**Oryctolagus cuniculus RPL9, Large ribosomal subunit protein uL6 [G1SWI6]**

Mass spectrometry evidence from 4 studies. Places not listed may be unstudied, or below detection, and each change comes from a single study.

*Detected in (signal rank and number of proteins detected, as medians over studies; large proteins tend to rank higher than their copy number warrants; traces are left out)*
liver (Oryctolagus cuniculus with Rabbit haemorrhagic disease virus) | #170 of 1200 (1 study)
liver | #370 of 800 (3 studies, 170 to 400)
heart left ventricle | #950 of 4300 (1 study)